**BT_3313 DUF5125 domain-containing protein in Bacteroides thetaiotaomicron**

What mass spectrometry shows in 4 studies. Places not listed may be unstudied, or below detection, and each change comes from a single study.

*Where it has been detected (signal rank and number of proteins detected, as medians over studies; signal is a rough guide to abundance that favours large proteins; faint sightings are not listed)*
- cultured cells | #940 of 2200 (1 study)

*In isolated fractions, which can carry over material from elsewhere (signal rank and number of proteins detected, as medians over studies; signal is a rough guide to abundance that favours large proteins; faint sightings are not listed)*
- cultured cells, outer membrane vesicles | #120 of 760 (1 study)
- cultured cells, membranes | #440 of 3200 (1 study)

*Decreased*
- Bacteroides thetaiotaomicron VPI-5482 cultures in minimal medium; egg-white protein vs yeast protein as sole carbon source: quantified only in Yeast protein (n=4)
- outer membrane vesicles from cultures of Bacteroides thetaiotaomicron VPI-5482; glucose-6-phosphate dehydrogenase (BT1221) deletion vs wild type: 2× (n=5)
- whole cells of Bacteroides thetaiotaomicron VPI-5482; BT1221 (G6PDH) deletion vs wild type: 2.2× (n=6)